Title: Proteome of Coxiella-like endosymbionts in ovaries of unfed female Rhipicephalus sanguineus ticks [1-168 of 505]

Ticks feed only on blood and rely on maternally inherited Coxiella-like endosymbionts, which are thought to provide B vitamins and cofactors. In the ovaries these bacteria colonise developing oocytes and pass to the next generation. Whole ovaries were dissected from pooled unfed adult females and digested, and tick peptides were discarded. Bacterial proteins were identified against the genome of a closely related Coxiella from Rhipicephalus turanicus, and their spectral counts were scaled by protein size and by the total symbiont signal in each run.

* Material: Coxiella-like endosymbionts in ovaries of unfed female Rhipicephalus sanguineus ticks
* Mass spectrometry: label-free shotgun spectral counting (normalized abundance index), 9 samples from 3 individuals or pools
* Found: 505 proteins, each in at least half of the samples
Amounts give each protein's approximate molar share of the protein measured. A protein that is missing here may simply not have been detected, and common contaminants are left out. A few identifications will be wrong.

1. 10 kDa chaperonin (groS) [3.7%]
2. Small heat shock protein (CleRT_09330) [3.4%]
3. DNA-binding protein BpH2 (CleRT_12090) [2.1%]
4. Elongation factor Tu (tuf1) [1.9%]
5. Chaperone protein DnaK (dnaK) [1.8%]
6. Uncharacterized protein (CleRT_07300) [1%]
7. DNA-binding protein HU (hupB) [0.92%]
8. 50S ribosomal protein L7/L12 (rplL) [0.81%]
9. DNA-directed RNA polymerase subunit alpha (rpoA) [0.8%]
10. Glu/Leu/Phe/Val dehydrogenase (CleRT_04440) [0.79%]
11. Outer membrane protein (ompH) [0.79%]
12. 50S ribosomal protein L10 (rplJ) [0.77%]
13. Glyceraldehyde 3-phosphate dehydrogenase (gap) [0.77%]
14. Ribosomal protein S13 (rpsM) [0.74%]
15. Acyl carrier protein (acpP) [0.7%]
16. 3-methyl-2-oxobutanoate hydroxymethyltransferase (panB) [0.69%]
17. Elongation factor G (fusA) [0.67%]
18. 30S ribosomal protein S7 (rpsG) [0.66%]
19. Dihydrolipoyllysine-residue acetyltransferase E2 component of pyruvate dehydrogenase complex (pdhC) [0.65%]
20. Polyribonucleotide nucleotidyltransferase (pnp) [0.65%]
21. 30S ribosomal protein S1 (rpsA) [0.61%]
22. Glutaredoxin (CleRT_07890) [0.61%]
23. Peptidoglycan-associated lipoprotein (CleRT_14670) [0.6%]
24. Putative Nucleotide sugar epimerase/dehydratase (CleRT_10750) [0.59%]
25. lemA [0.56%]
26. putative exported protein (CleRT_08550) [0.56%]
27. Dihydrolipoyllysine-residue succinyltransferase (sucB) [0.55%]
28. Thioredoxin (trx) [0.53%]
29. putative GTP-binding protein EngB (engB) [0.52%]
30. 30S ribosomal protein S4 (rpsD) [0.52%]
31. Glycine-rich RNA-binding protein (CleRT_09430) [0.51%]
32. Thioredoxin peroxidase (CleRT_02110) [0.51%]
33. Rod shape-determining protein (mreB) [0.51%]
34. N utilization substance protein A (nusA) [0.51%]
35. DNA-directed RNA polymerase subunit beta (rpoB) [0.5%]
36. UPF0434 protein (CleRT_05600) [0.49%]
37. Single-stranded DNA-binding protein (ssb) [0.49%]
38. Fructose-bisphosphate aldolase (fbaA) [0.49%]
39. 30S ribosomal protein S21 (rpsU) [0.47%]
40. Transcription termination factor Rho (rho) [0.47%]
41. Antioxidant, AhpC/TSA family (CleRT_12050) [0.45%]
42. Endopeptidase (CleRT_05190) [0.44%]
43. Elongation factor Ts (tsf) [0.44%]
44. 2,3,4,5-tetrahydropyridine-2,6-dicarboxylate N-succinyltransferase (dapD) [0.44%]
45. 30S ribosomal protein S5 (rpsE) [0.44%]
46. Ribosomal protein S11 (rpsK) [0.44%]
47. 30S ribosomal protein S10 (rpsJ) [0.43%]
48. ATP-dependent protease ATPase subunit HslU (hslU) [0.43%]
49. DNA-directed RNA polymerase subunit beta' (rpoC) [0.43%]
50. Biotin synthase (bioB) [0.42%]
51. Outer membrane protein assembly factor BamD (comL) [0.42%]
52. 50S ribosomal protein L25 (rplY) [0.42%]
53. Signal peptidase I (lepB1) [0.42%]
54. 50S ribosomal protein L19 (rplS) [0.42%]
55. 50S ribosomal protein L14 (rplN) [0.4%]
56. Transcription antitermination protein nusG (nusG) [0.4%]
57. Integration host factor subunit alpha (ihfA) [0.4%]
58. 30S ribosomal protein S8 (rpsH) [0.39%]
59. 50S ribosomal protein L5 (rplE) [0.39%]
60. Phosphoenolpyruvate carboxykinase (pckA) [0.38%]
61. 6,7-dimethyl-8-ribityllumazine synthase (ribH) [0.38%]
62. Pyridoxine 5'-phosphate synthase (pdxJ) [0.37%]
63. Superoxide dismutase (sodB) [0.36%]
64. 30S ribosomal protein S12 (rpsL) [0.36%]
65. Succinyl-CoA ligase (sucC) [0.36%]
66. 30S ribosomal protein S15 (rpsO) [0.35%]
67. Segregation and condensation protein B (scpB) [0.35%]
68. 30S ribosomal protein S3 (rpsC) [0.35%]
69. D-alanyl-D-alanine serine-type carboxypeptidase (CleRT_11630) [0.35%]
70. ATP synthase F0, B subunit (atpF) [0.34%]
71. Enolase (eno) [0.34%]
72. 50S ribosomal protein L1 (rplA) [0.34%]
73. 50S ribosomal protein L23 (rplW) [0.34%]
74. ATP synthase F0, C subunit (atpE) [0.34%]
75. Protein GrpE (grpE) [0.33%]
76. O-methyltransferase (CleRT_08470) [0.33%]
77. 3,4-dihydroxy-2-butanone 4-phosphate synthase domain/GTP cyclohydrolase II domain protein (ribAB) [0.33%]
78. putative exported protein (CleRT_08960) [0.33%]
79. Pantothenate synthetase (panC) [0.33%]
80. 50S ribosomal protein L21 (rplU) [0.33%]
81. 50S ribosomal protein L22 (rplV) [0.33%]
82. Protein TolB (tolB) [0.33%]
83. Thiol-disulfide isomerase and thioredoxin (CleRT_11780) [0.32%]
84. Transcription elongation factor GreA (greA) [0.32%]
85. ADP-L-glycero-D-manno-heptose-6-epimerase (hldD) [0.32%]
86. Curved DNA-binding protein (cbpA) [0.32%]
87. Protein translocase subunit (yajC) [0.32%]
88. ATP-dependent dethiobiotin synthetase BioD (bioD) [0.32%]
89. ATP synthase F1, beta subunit (atpD) [0.32%]
90. Pyruvate dehydrogenase E1 component alpha subunit (CleRT_04430) [0.31%]
91. ATP-dependent chaperone ClpB (clpB) [0.31%]
92. Dihydrolipoyl dehydrogenase (lpdA) [0.31%]
93. 50S ribosomal protein L24 (rplX) [0.31%]
94. ATP-dependent zinc metalloprotease FtsH (ftsH) [0.31%]
95. 30S ribosomal protein S18 (rpsR) [0.3%]
96. Peptidyl-prolyl cis-trans isomerase (CleRT_15140) [0.3%]
97. Outer membrane protein assembly factor BamA (yaeT) [0.3%]
98. putative glycine dehydrogenase (gcvPB) [0.3%]
99. 3-demethylubiquinone-9 3-methyltransferase (ubiG) [0.29%]
100. Stringent starvation protein A (sspA) [0.29%]
101. 50S ribosomal protein L16 (rplP) [0.29%]
102. Acetyl-coenzyme A carboxylase carboxyl transferase subunit alpha (accA) [0.29%]
103. Phospholipase/carboxylesterase family protein (CleRT_15100) [0.29%]
104. Ribosomal protein S19 (rpsS) [0.29%]
105. 50S ribosomal protein L11 (rplK) [0.28%]
106. Succinyl-CoA ligase (sucD) [0.28%]
107. Proline dehydrogenase (putA) [0.28%]
108. 30S ribosomal protein S16 (rpsP) [0.28%]
109. Ribose-phosphate pyrophosphokinase (prs) [0.28%]
110. putative cytosolic protein (CleRT_08710) [0.27%]
111. Lipoprotein (CleRT_01790) [0.27%]
112. putative exported protein (CleRT_15520) [0.27%]
113. Phosphopantetheine adenylyltransferase (coaD) [0.27%]
114. 30S ribosomal protein S6 (rpsF) [0.27%]
115. Signal peptide peptidase SppA, 36K type (sppA) [0.27%]
116. Transcriptional regulator, MerR family (CleRT_05470) [0.26%]
117. Outer membrane protein (CleRT_12950) [0.26%]
118. Biotin carboxyl carrier protein of acetyl-CoA carboxylase (accB) [0.26%]
119. 50S ribosomal protein L6 (rplF) [0.26%]
120. Ribonucleoside-diphosphate reductase (nrdA) [0.26%]
121. 8-amino-7-oxononanoate synthase (bioF) [0.26%]
122. 50S ribosomal protein L4 (rplD) [0.26%]
123. Protein RecA (recA) [0.26%]
124. 3-oxoacyl- (fabF) [0.26%]
125. Tol-pal system protein YbgF (ygbF) [0.25%]
126. Succinate dehydrogenase flavoprotein subunit (sdhA) [0.25%]
127. 50S ribosomal protein L3 (rplC) [0.25%]
128. putative cytosolic protein (CleRT_15900) [0.25%]
129. ATP synthase F1, alpha subunit (atpA) [0.24%]
130. 50S ribosomal protein L9 (rplI) [0.24%]
131. 2-dehydro-3-deoxyphosphooctonate aldolase (kdsA) [0.24%]
132. Isocitrate dehydrogenase (icd) [0.24%]
133. Ribosome-associated factor Y (CleRT_05040) [0.24%]
134. DNA-directed RNA polymerase subunit omega (rpoZ) [0.24%]
135. Proline--tRNA ligase (proS) [0.24%]
136. Bifunctional protein HldE (hldE) [0.24%]
137. Myo-inositol-1(Or 4)-monophosphatase (suhB) [0.24%]
138. 50S ribosomal protein L32 (rpmF) [0.23%]
139. lpxA [0.23%]
140. Alanine dehydrogenase (ald) [0.23%]
141. Diaminopimelate epimerase (dapF) [0.23%]
142. NAD-dependent oxidoreductase (CleRT_04290) [0.23%]
143. 50S ribosomal protein L27 (rpmA) [0.22%]
144. 2-amino-4-hydroxy-6-hydroxymethyldihydropteridine pyrophosphokinase (folK) [0.22%]
145. 50S ribosomal protein L2 (rplB) [0.22%]
146. NADH-quinone oxidoreductase subunit E (nuoE) [0.22%]
147. Uroporphyrin-III C-methyltransferase (CleRT_15810) [0.22%]
148. Cell division protein ftsA (ftsA) [0.22%]
149. 50S ribosomal protein L17 (rplQ) [0.22%]
150. Alanine--tRNA ligase (alaS) [0.22%]
151. Inorganic pyrophosphatase (ppa) [0.22%]
152. Pyruvate dehydrogenase E1 component beta subunit (CleRT_04420) [0.21%]
153. 2-oxoglutarate dehydrogenase E1 component (sucA) [0.2%]
154. Chaperone protein HtpG (htpG) [0.2%]
155. Acetyl-coenzyme A carboxylase carboxyl transferase subunit beta (accD) [0.2%]
156. Pyruvate dehydrogenase E1 component (pdhA) [0.2%]
157. Protoporphyrinogen IX and coproporphyrinogen III oxidase HemY (hemY) [0.2%]
158. Aspartyl/glutamyl-tRNA(Asn/Gln) amidotransferase subunit B (gatB) [0.2%]
159. Malate dehydrogenase (mdh) [0.2%]
160. Glycine cleavage system H protein (gcvH) [0.2%]
161. Isovaleryl-CoA dehydrogenase (CleRT_09710) [0.2%]
162. 30S ribosomal protein S2 (rpsB) [0.19%]
163. DNA gyrase subunit B (gyrB) [0.19%]
164. Aspartyl/glutamyl-tRNA(Asn/Gln) amidotransferase subunit C (gatC) [0.19%]
165. Translation initiation factor IF-2 (infB) [0.19%]
166. Methylcrotonyl-CoA carboxylase carboxyl transferase subunit (CleRT_09730) [0.19%]
167. Biotin carboxylase (accC) [0.19%]
168. putative membrane spanning protein (CleRT_08200) [0.18%]

GroES, a small heat shock protein, the DNA-binding protein BpH2, elongation factor Tu and DnaK are the most abundant symbiont proteins, with many ribosomal and RNA polymerase subunits close behind. Enzymes for vitamin and cofactor synthesis appear well up the list, including PanB for pantothenate and BioB for biotin. GroEL was deliberately excluded from the data because of its overwhelming signal, so it is not listed. Values are shares of the total symbiont signal, not amounts, and the nine replicates are three technical runs of each of three pools of 20 ticks.